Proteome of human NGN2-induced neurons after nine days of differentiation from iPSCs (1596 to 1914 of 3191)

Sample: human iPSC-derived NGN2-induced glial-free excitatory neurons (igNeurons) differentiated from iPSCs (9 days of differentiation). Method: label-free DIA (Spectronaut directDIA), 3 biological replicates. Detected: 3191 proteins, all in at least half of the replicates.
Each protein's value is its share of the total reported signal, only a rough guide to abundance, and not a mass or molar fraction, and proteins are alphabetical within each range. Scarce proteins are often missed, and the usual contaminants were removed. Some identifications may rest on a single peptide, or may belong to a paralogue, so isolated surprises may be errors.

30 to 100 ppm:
ATP-binding cassette sub-family E member 1 (ABCE1) [P61221]; ATP-binding cassette sub-family F member 3 (ABCF3) [Q9NUQ8]; Lysophosphatidylserine lipase ABHD12 (ABHD12) [Q8N2K0]; Actin-binding LIM protein 1 (ABLIM1) [O14639]; Active breakpoint cluster region-related protein (ABR) [Q12979]; Golgi resident protein GCP60 (ACBD3) [Q9H3P7]; Acyl-CoA-binding domain-containing protein 6 (ACBD6) [Q9BR61]; Beta-centractin (ACTR1B) [P42025]; Disintegrin and metalloproteinase domain-containing protein 10 (ADAM10) [O14672]; Adenylate cyclase type 8 (ADCY8) [P40145]; Protein argonaute-1 (AGO1) [Q9UL18]; Cytosolic carboxypeptidase 1 (AGTPBP1) [Q9UPW5]; Axin interactor, dorsalization-associated protein (AIDA) [Q96BJ3]; Aminoacyl tRNA synthase complex-interacting multifunctional protein 2 (AIMP2) [Q13155]; AH receptor-interacting protein (AIP) [O00170]; Aldehyde dehydrogenase family 16 member A1 (ALDH16A1) [Q8IZ83].
Aldehyde dehydrogenase X, mitochondrial (ALDH1B1) [P30837]; THO complex subunit 4 (ALYREF) [Q86V81]; Amphiphysin (AMPH) [P49418]; Rabankyrin-5 (ANKFY1) [Q9P2R3]; Ankyrin repeat and SAM domain-containing protein 1A (ANKS1A) [Q92625]; AP-1 complex subunit mu-1 (AP1M1) [Q9BXS5]; MICOS complex subunit MIC26 (APOO) [Q9BUR5]; ADP-ribosylation factor GTPase-activating protein 1 (ARFGAP1) [Q8N6T3]; ADP-ribosylation factor-like protein 1 (ARL1) [P40616]; Damage-control phosphatase ARMT1 (ARMT1) [Q9H993]; Arylsulfatase B (ARSB) [P15848]; Isoaspartyl peptidase/L-asparaginase (ASRGL1) [Q7L266]; Ubiquitin-like-conjugating enzyme ATG3 (ATG3) [Q9NT62]; Calcium-transporting ATPase type 2C member 1 (ATP2C1) [P98194]; V-type proton ATPase subunit B, kidney isoform (ATP6V1B1) [P15313]; V-type proton ATPase subunit F (ATP6V1F) [Q16864].
Beta-1,4 N-acetylgalactosaminyltransferase 1 (B4GALNT1) [Q00973]; BRISC and BRCA1-A complex member 2 (BABAM2) [Q9NXR7]; BAR/IMD domain-containing adapter protein 2 (BAIAP2) [Q9UQB8]; B-cell receptor-associated protein 31 (BCAP31) [P51572]; 2-oxoisovalerate dehydrogenase subunit beta, mitochondrial (BCKDHB) [P21953]; Breakpoint cluster region protein (BCR) [P11274]; Dehydrogenase/reductase SDR family member 6 (BDH2) [Q9BUT1]; Neurotrophic factor BDNF precursor form (BDNF) [P23560]; Ester hydrolase C11orf54 (C11orf54) [Q9H0W9]; Complement component 1 Q subcomponent-binding protein, mitochondrial (C1QBP) [Q07021]; Voltage-dependent calcium channel subunit alpha-2/delta-1 (CACNA2D1) [P54289]; Cell adhesion molecule 3 (CADM3) [Q8N126]; Cell adhesion molecule 4 (CADM4) [Q8NFZ8]; Calbindin (CALB1) [P05937]; Calcium/calmodulin-dependent protein kinase type 1D (CAMK1D) [Q8IU85]; Voltage-dependent calcium channel beta subunit-associated regulatory protein (CBARP) [Q8N350].
Chromobox protein homolog 5 (CBX5) [P45973]; PAT complex subunit CCDC47 (CCDC47) [Q96A33]; CD2 antigen cytoplasmic tail-binding protein 2 (CD2BP2) [O95400]; Cadherin-1 (CDH1) [P12830]; Phosphatidate cytidylyltransferase 2 (CDS2) [O95674]; Protein CDV3 homolog (CDV3) [Q9UKY7]; MICOS complex subunit MIC25 (CHCHD6) [Q9BRQ6]; Chromatin target of PRMT1 protein (CHTOP) [Q9Y3Y2]; H(+)/Cl(-) exchange transporter 6 (CLCN6) [P51797]; Methylosome subunit pICln (CLNS1A) [P54105]; Clustered mitochondria protein homolog (CLUH) [O75153]; CCR4-NOT transcription complex subunit 2 (CNOT2) [Q9NZN8]; Contactin-associated protein 1 (CNTNAP1) [P78357]; Collagen alpha-1(VI) chain (COL6A1) [P12109]; COP9 signalosome complex subunit 5 (COPS5) [Q92905]; Copine-3 (CPNE3) [O75131].
Serine/threonine-protein phosphatase CPPED1 (CPPED1) [Q9BRF8]; Carnitine O-palmitoyltransferase 2, mitochondrial (CPT2) [P23786]; Carnitine O-acetyltransferase (CRAT) [P43155]; Crk-like protein (CRKL) [P46109]; Quinone oxidoreductase (CRYZ) [Q08257]; Casein kinase I isoform epsilon (CSNK1E) [P49674]; C-terminal-binding protein 1 (CTBP1) [Q13363]; Death-associated protein kinase 1 (DAPK1) [P53355]; Dynactin subunit 6 (DCTN6) [O00399]; L-xylulose reductase (DCXR) [Q7Z4W1]; Derlin-1 (DERL1) [Q9BUN8]; Dehydrogenase/reductase SDR family member 7 (DHRS7) [Q9Y394]; GTP-binding protein Di-Ras2 (DIRAS2) [Q96HU8]; Exosome complex exonuclease RRP44 (DIS3) [Q9Y2L1]; DnaJ homolog subfamily B member 1 (DNAJB1) [P25685]; DnaJ homolog subfamily B member 6 (DNAJB6) [O75190].
Dynamin-3 (DNM3) [Q9UQ16]; Deoxynucleotidyltransferase terminal-interacting protein 2 (DNTTIP2) [Q5QJE6]; Developmentally-regulated GTP-binding protein 2 (DRG2) [P55039]; Desmoplakin (DSP) [P15924]; Translation initiation factor eIF2B subunit alpha (EIF2B1) [Q14232]; Translation initiation factor eIF2B subunit epsilon (EIF2B5) [Q13144]; Eukaryotic translation initiation factor 2 subunit 3 (EIF2S3) [P41091]; Eukaryotic translation initiation factor 3 subunit H (EIF3H) [O15372]; Eukaryotic translation initiation factor 3 subunit J (EIF3J) [O75822]; Eukaryotic translation initiation factor 3 subunit L (EIF3L) [Q9Y262]; Eukaryotic translation initiation factor 4H (EIF4H) [Q15056]; Eukaryotic translation initiation factor 5B (EIF5B) [O60841]; ER membrane protein complex subunit 2 (EMC2) [Q15006]; Endonuclease domain-containing 1 protein (ENDOD1) [O94919]; Band 4.1-like protein 1 (EPB41L1) [Q9H4G0]; Receptor tyrosine-protein kinase erbB-2 (ERBB2) [P04626].
Erlin-2 (ERLIN2) [O94905]; Exocyst complex component 4 (EXOC4) [Q96A65]; Exosome complex component RRP41 (EXOSC4) [Q9NPD3]; Exosome complex component RRP42 (EXOSC7) [Q15024]; Acyl-CoA (8-3)-desaturase (FADS1) [O60427]; Acyl-CoA 6-desaturase (FADS2) [O95864]; FAS-associated factor 1 (FAF1) [Q9UNN5]; Protein FAM177A1 (FAM177A1) [Q8N128]; Fanconi anemia group D2 protein (FANCD2) [Q9BXW9]; FERM, ARHGEF and pleckstrin domain-containing protein 1 (FARP1) [Q9Y4F1]; Flap endonuclease 1 (FEN1) [P39748]; Fibroblast growth factor 2 (FGF2) [P09038]; Four and a half LIM domains protein 1 (FHL1) [Q13642]; Peptidyl-prolyl cis-trans isomerase FKBP2 (FKBP2) [P26885]; Fructosamine-3-kinase (FN3K) [Q9H479]; Glutamine amidotransferase-like class 1 domain-containing protein 1 (GATD1) [Q8NB37].
Glycine amidinotransferase, mitochondrial (GATM) [P50440]; Glutamate--cysteine ligase catalytic subunit (GCLC) [P48506]; Ganglioside-induced differentiation-associated protein 1 (GDAP1) [Q8TB36]; GDNF family receptor alpha-1 (GFRA1) [P56159]; Golgi-associated plant pathogenesis-related protein 1 (GLIPR2) [Q9H4G4]; Guanine nucleotide-binding protein subunit alpha-11 (GNA11) [P29992]; Guanine nucleotide-binding protein-like 3-like protein (GNL3L) [Q9NVN8]; Metabotropic glutamate receptor 2 (GRM2) [Q14416]; Glycogen synthase kinase-3 alpha (GSK3A) [P49840]; Glutathione S-transferase Mu 2 (GSTM2) [P28161]; Guanylate kinase (GUK1) [Q16774]; Histone deacetylase 2 (HDAC2) [Q92769]; Protein deacetylase HDAC6 (HDAC6) [Q9UBN7]; Protein HID1 (HID1) [Q8IV36]; Protein Hikeshi (HIKESHI) [Q53FT3]; Adenosine 5'-monophosphoramidase HINT2 (HINT2) [Q9BX68].
Heme oxygenase 2 (HMOX2) [P30519]; Heterogeneous nuclear ribonucleoprotein H2 (HNRNPH2) [P55795]; Heterogeneous nuclear ribonucleoprotein L-like (HNRNPLL) [Q8WVV9]; Gamma-interferon-inducible protein 16 (IFI16) [Q16666]; Importin-4 (IPO4) [Q8TEX9]; Ras GTPase-activating-like protein IQGAP1 (IQGAP1) [P46940]; T-cell immunomodulatory protein (ITFG1) [Q8TB96]; Integrin alpha-6 (ITGA6) [P23229]; Integrin alpha-7 (ITGA7) [Q13683]; Kalirin (KALRN) [O60229]; Lysine-specific histone demethylase 1A (KDM1A) [O60341]; Uncharacterized protein KIAA0513 (KIAA0513) [O60268]; Kinase D-interacting substrate of 220 kDa (KIDINS220) [Q9ULH0]; Keratin, type I cytoskeletal 18 (KRT18) [P05783]; Ragulator complex protein LAMTOR1 (LAMTOR1) [Q6IAA8]; Cytosol aminopeptidase (LAP3) [P28838].
Leucine carboxyl methyltransferase 1 (LCMT1) [Q9UIC8]; Protein lin-7 homolog A (LIN7A) [O14910]; Lysosomal acid lipase/cholesteryl ester hydrolase (LIPA) [P38571]; Leucyl-cystinyl aminopeptidase (LNPEP) [Q9UIQ6]; Putative RNA-binding protein Luc7-like 1 (LUC7L) [Q9NQ29]; Cation-dependent mannose-6-phosphate receptor (M6PR) [P20645]; Core histone macro-H2A.1 (MACROH2A1) [O75367]; MAP kinase-activating death domain protein (MADD) [Q8WXG6]; Amine oxidase [flavin-containing] A (MAOA) [P21397]; DNA replication licensing factor MCM3 (MCM3) [P25205]; DNA replication licensing factor MCM6 (MCM6) [Q14566]; Calcium uniporter protein, mitochondrial (MCU) [Q8NE86]; RNA-binding protein MEX3A (MEX3A) [A1L020]; Malectin (MLEC) [Q14165]; Methylmalonic aciduria type A protein, mitochondrial (MMAA) [Q8IVH4]; Double-strand break repair protein MRE11 (MRE11) [P49959].
Large ribosomal subunit protein bL19m (MRPL19) [P49406]; Large ribosomal subunit protein bL21m (MRPL21) [Q7Z2W9]; Large ribosomal subunit protein mL38 (MRPL38) [Q96DV4]; Large ribosomal subunit protein mL55 (MRPL55) [Q7Z7F7]; Small ribosomal subunit protein uS17m (MRPS17) [Q9Y2R5]; Large ribosomal subunit protein mL65 (MRPS30) [Q9NP92]; Small ribosomal subunit protein mS34 (MRPS34) [P82930]; Small ribosomal subunit protein mS35 (MRPS35) [P82673]; RNA-binding protein Musashi homolog 1 (MSI1) [O43347]; RNA-binding protein Musashi homolog 2 (MSI2) [Q96DH6]; Metastasis-associated protein MTA2 (MTA2) [O94776]; Protein LYRIC (MTDH) [Q86UE4]; Monofunctional C1-tetrahydrofolate synthase, mitochondrial (MTHFD1L) [Q6UB35]; Myotubularin-related protein 9 (MTMR9) [Q96QG7]; Exosome RNA helicase MTR4 (MTREX) [P42285]; Mevalonate kinase (MVK) [Q03426].
NAC-alpha domain-containing protein 1 (NACAD) [O15069]; Nucleosome assembly protein 1-like 5 (NAP1L5) [Q96NT1]; Nuclear cap-binding protein subunit 1 (NCBP1) [Q09161]; Nuclear cap-binding protein subunit 2 (NCBP2) [P52298]; Nck-associated protein 1 (NCKAP1) [Q9Y2A7]; Neuronal calcium sensor 1 (NCS1) [P62166]; Nicastrin (NCSTN) [Q92542]; NADH dehydrogenase [ubiquinone] 1 alpha subcomplex subunit 10, mitochondrial (NDUFA10) [O95299]; NADH dehydrogenase [ubiquinone] 1 alpha subcomplex subunit 12 (NDUFA12) [Q9UI09]; NADH dehydrogenase [ubiquinone] 1 alpha subcomplex assembly factor 4 (NDUFAF4) [Q9P032]; Nebulin (NEB) [P20929]; Peptide-N(4)-(N-acetyl-beta-glucosaminyl)asparagine amidase (NGLY1) [Q96IV0]; Deaminated glutathione amidase (NIT1) [Q86X76]; Nucleolar protein 58 (NOP58) [Q9Y2X3]; NPC intracellular cholesterol transporter 1 (NPC1) [O15118]; 5'-nucleotidase domain-containing protein 2 (NT5DC2) [Q9H857].
N-terminal Xaa-Pro-Lys N-methyltransferase 1 (NTMT1) [Q9BV86]; NudC domain-containing protein 3 (NUDCD3) [Q8IVD9]; Tudor-interacting repair regulator protein (NUDT16L1) [Q9BRJ7]; Bis(5'-nucleosyl)-tetraphosphatase [asymmetrical] (NUDT2) [P50583]; Nuclear pore complex protein Nup205 (NUP205) [Q92621]; Nuclear pore membrane glycoprotein 210 (NUP210) [Q8TEM1]; Nucleoporin Nup37 (NUP37) [Q8NFH4]; Nuclear pore complex protein Nup93 (NUP93) [Q8N1F7]; OCIA domain-containing protein 1 (OCIAD1) [Q9NX40]; Inositol polyphosphate 5-phosphatase OCRL (OCRL) [Q01968]; Protocadherin gamma-B6 (PCDHGB6) [Q9Y5F9]; Neuroendocrine convertase 1 (PCSK1) [P29120]; 2',5'-phosphodiesterase 12 (PDE12) [Q6L8Q7]; Pyruvate dehydrogenase protein X component, mitochondrial (PDHX) [O00330]; 3-phosphoinositide-dependent protein kinase 1 (PDPK1) [O15530]; Pyridoxal kinase (PDXK) [O00764].
Phosphoglucomutase-1 (PGM1) [P36871]; Phosphoacetylglucosamine mutase (PGM3) [O95394]; Membrane-associated progesterone receptor component 2 (PGRMC2) [O15173]; 14 kDa phosphohistidine phosphatase (PHPT1) [Q9NRX4]; Phosphatidylinositol-binding clathrin assembly protein (PICALM) [Q13492]; PITH domain-containing protein 1 (PITHD1) [Q9GZP4]; Phosphatidylinositol transfer protein alpha isoform (PITPNA) [Q00169]; Cytoplasmic phosphatidylinositol transfer protein 1 (PITPNC1) [Q9UKF7]; Inactive phospholipase C-like protein 2 (PLCL2) [Q9UPR0]; Phospholipid phosphatase-related protein type 1 (PLPPR1) [Q8TBJ4]; Purine nucleoside phosphorylase (PNP) [P00491]; Inorganic pyrophosphatase 2, mitochondrial (PPA2) [Q9H2U2]; Phosphopantothenate--cysteine ligase (PPCS) [Q9HAB8]; Protein phosphatase 1E (PPM1E) [Q8WY54]; Protein phosphatase 1 regulatory subunit 12A (PPP1R12A) [O14974]; Serine/threonine-protein phosphatase 2A 56 kDa regulatory subunit beta isoform (PPP2R5B) [Q15173].
Serine/threonine-protein phosphatase 2A 56 kDa regulatory subunit epsilon isoform (PPP2R5E) [Q16537]; Serine/threonine-protein phosphatase 2B catalytic subunit gamma isoform (PPP3CC) [P48454]; Serine/threonine-protein phosphatase 6 catalytic subunit (PPP6C) [O00743]; cAMP-dependent protein kinase catalytic subunit alpha (PRKACA) [P17612]; cAMP-dependent protein kinase type I-alpha regulatory subunit (PRKAR1A) [P10644]; Protein kinase C epsilon type (PRKCE) [Q02156]; U4/U6 small nuclear ribonucleoprotein Prp3 (PRPF3) [O43395]; Phosphoribosyl pyrophosphate synthase-associated protein 1 (PRPSAP1) [Q14558]; Proteasome subunit alpha type-7 (PSMA7) [O14818]; 26S proteasome non-ATPase regulatory subunit 9 (PSMD9) [O00233]; Proteasome activator complex subunit 3 (PSME3) [P61289]; Prostaglandin F2 receptor negative regulator (PTGFRN) [Q9P2B2]; Receptor-type tyrosine-protein phosphatase S (PTPRS) [Q13332]; Nicotinate-nucleotide pyrophosphorylase [carboxylating] (QPRT) [Q15274]; Ras-related protein Rab-35 (RAB35) [Q15286]; Rab GTPase-activating protein 1 (RABGAP1) [Q9Y3P9].
Rab-like protein 6 (RABL6) [Q3YEC7]; mRNA export factor RAE1 (RAE1) [P78406]; Ras-related protein Rap-2a (RAP2A) [P10114]; Ribokinase (RBKS) [Q9H477]; RNA-binding protein 3 (RBM3) [P98179]; RNA-binding protein 8A (RBM8A) [Q9Y5S9]; RAB11-binding protein RELCH (RELCH) [Q9P260]; Regulator of microtubule dynamics protein 3 (RMDN3) [Q96TC7]; Aminopeptidase B (RNPEP) [Q9H4A4]; Roundabout homolog 1 (ROBO1) [Q9Y6N7]; Large ribosomal subunit protein eL33 (RPL35A) [P18077]; Large ribosomal subunit protein eL42 (RPL36A) [P83881]; Large ribosomal subunit protein eL43 (RPL37A) [P61513]; Small ribosomal subunit protein uS19 (RPS15) [P62841]; RNA polymerase-associated protein RTF1 homolog (RTF1) [Q92541]; Histone deacetylase complex subunit SAP18 (SAP18) [O00422].
SR-related and CTD-associated factor 4 (SCAF4) [O95104]; Secretory carrier-associated membrane protein 1 (SCAMP1) [O15126]; Secretory carrier-associated membrane protein 3 (SCAMP3) [O14828]; SCY1-like protein 2 (SCYL2) [Q6P3W7]; Translocation protein SEC63 homolog (SEC63) [Q9UGP8]; Selenide, water dikinase 1 (SEPHS1) [P49903]; Serine incorporator 1 (SERINC1) [Q9NRX5]; Splicing factor 3A subunit 2 (SF3A2) [Q15428]; Small glutamine-rich tetratricopeptide repeat-containing protein beta (SGTB) [Q96EQ0]; Sialate O-acetylesterase (SIAE) [Q9HAT2]; NAD-dependent protein deacetylase sirtuin-2 (SIRT2) [Q8IXJ6]; Superkiller complex protein 3 (SKIC3) [Q6PGP7]; Solute carrier family 12 member 9 (SLC12A9) [Q9BXP2]; Vesicular acetylcholine transporter (SLC18A3) [Q16572]; Mitochondrial glutamate carrier 1 (SLC25A22) [Q9H936]; Sodium-dependent multivitamin transporter (SLC5A6) [Q9Y289].
SWI/SNF-related matrix-associated actin-dependent regulator of chromatin subfamily A member 4 (SMARCA4) [P51532]; U5 small nuclear ribonucleoprotein 40 kDa protein (SNRNP40) [Q96DI7]; Sorting nexin-27 (SNX27) [Q96L92]; Sorting nexin-6 (SNX6) [Q9UNH7]; Signal peptidase complex subunit 2 (SPCS2) [Q15005]; Cytospin-A (SPECC1L) [Q69YQ0]; Signal recognition particle 19 kDa protein (SRP19) [P09132]; Signal recognition particle subunit SRP54 (SRP54) [P61011]; Serine/arginine-rich splicing factor 2 (SRSF2) [Q01130]; Signal transducing adapter molecule 1 (STAM) [Q92783]; Striatin-3 (STRN3) [Q13033]; E3 ubiquitin-protein ligase CHIP (STUB1) [Q9UNE7]; Syntaxin-1A (STX1A) [Q16623]; Syntaxin-8 (STX8) [Q9UNK0]; Sushi domain-containing protein 2 (SUSD2) [Q9UGT4]; Synapsin-3 (SYN3) [O14994].
Tubulin-specific chaperone E (TBCE) [Q15813]; Transcription elongation regulator 1 (TCERG1) [O14776]; Thimet oligopeptidase (THOP1) [P52888]; Thrombospondin type-1 domain-containing protein 7A (THSD7A) [Q9UPZ6]; Talin-1 (TLN1) [Q9Y490]; Transmembrane protein 106B (TMEM106B) [Q9NUM4]; Transmembrane protein 132A (TMEM132A) [Q24JP5]; Novel acetylcholine receptor chaperone (TMEM35A) [Q53FP2]; Tropomodulin-1 (TMOD1) [P28289]; TOM1-like protein 2 (TOM1L2) [Q6ZVM7]; DNA topoisomerase 1 (TOP1) [P11387]; Nucleoprotein TPR (TPR) [P12270]; Tetraspanin-6 (TSPAN6) [O43657]; U2 snRNP-associated SURP motif-containing protein (U2SURP) [O15042]; Ubiquitin domain-containing protein UBFD1 (UBFD1) [O14562]; Ubiquitin-like domain-containing CTD phosphatase 1 (UBLCP1) [Q8WVY7].
Putative E3 ubiquitin-protein ligase UBR7 (UBR7) [Q8N806]; Ubiquitin carboxyl-terminal hydrolase 10 (USP10) [Q14694]; Ubiquitin carboxyl-terminal hydrolase 11 (USP11) [P51784]; Ubiquitin carboxyl-terminal hydrolase 7 (USP7) [Q93009]; Versican core protein (VCAN) [P13611]; Vitamin K epoxide reductase complex subunit 1-like protein 1 (VKORC1L1) [Q8N0U8]; Vacuolar protein sorting-associated protein 26B (VPS26B) [Q4G0F5]; Vacuolar protein sorting-associated protein 4A (VPS4A) [Q9UN37]; Vacuolar protein sorting-associated protein VTA1 homolog (VTA1) [Q9NP79]; WD repeat-containing protein 7 (WDR7) [Q9Y4E6]; WD repeat-containing protein 70 (WDR70) [Q9NW82]; YLP motif-containing protein 1 (YLPM1) [P49750]; YTH domain-containing family protein 2 (YTHDF2) [Q9Y5A9]; Zinc finger protein ZIC 2 (ZIC2) [O95409]; Zinc finger Ran-binding domain-containing protein 2 (ZRANB2) [O95218].